**Spermine oxidase (Smox), Mus musculus**

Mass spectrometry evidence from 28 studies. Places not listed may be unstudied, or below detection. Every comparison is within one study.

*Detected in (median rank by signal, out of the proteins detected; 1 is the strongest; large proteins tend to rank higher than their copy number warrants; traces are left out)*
- rectus femoris muscle; rank 1100 of 2700 (1 study)
- skeletal muscle; rank 1600 of 3700 (7 studies, 1200 to 4500)
- gastrocnemius muscle; rank 1900 of 3800 (4 studies, 1200 to 1900)
- quadriceps muscle; rank 1800 of 3100 (3 studies, 860 to 2000)
- tibialis anterior muscle; rank 1800 of 2800 (1 study)
- Th2 cells; rank 3200 of 7200 (1 study)
- γδT17 cells; rank 3500 of 6100 (1 study)
- microglia; rank 5000 of 8500 (2 studies, 4700 to 5300)

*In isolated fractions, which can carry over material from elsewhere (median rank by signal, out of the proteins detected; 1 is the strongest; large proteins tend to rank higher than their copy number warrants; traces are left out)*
- gastrocnemius muscle, soluble fraction; rank 750 of 4300 (1 study)

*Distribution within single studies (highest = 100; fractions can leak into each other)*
- skeletal muscle 100, brain 11, bone marrow 10, spleen 8

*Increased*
- Compound 27 Elovl1 inhibitor (5 days) vs vehicle [cytoplasmic fraction of bone marrow cells from INR leukemic mice co-cultured with bone marrow endothelial cells]: 1.7x (n=3)
- Foxn1 overexpression vs GFP control, both in normoxia [cultured mouse keratinocytes co-cultured with dermal fibroblasts]: 2.6x
- Foxn1 overexpression vs GFP control, both in hypoxia [cultured mouse keratinocytes co-cultured with dermal fibroblasts]: 1.6x
- CpG vs mock [MutuDC dendritic cell line from mouse]: quantified only in CpG (n=3)
- hypoxia vs normoxia, wild type [murine T cells]: 3.2x (n=4)

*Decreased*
- adenine-induced chronic kidney disease vs control diet, both vehicle-treated [tibial bone marrow of adult male C57BL/6JCrl mice]: quantified only in control vehicle (n=5)
- LPS plus dexamethasone vs LPS alone (24 h) [bone marrow-derived macrophages differentiated in vitro with M-CSF from C57BL/6J mice]: 1.8x (n=4)
- COX10 knockout vs wild type [gastrocnemius muscle of adult male mice]: quantified only in wild type (n=3)
- APP NL-G-F knock-in vs wild type, 12 months old [CD11b-positive microglia isolated from cerebrum of mice]: 1.9x (n=3)
- 4 weeks vs 1 week of age [spleen of C57BL/6J mice]: 1.8x (n=10)
- IRE1 knockout vs wild type [murine T cells]: 1.6x (n=3)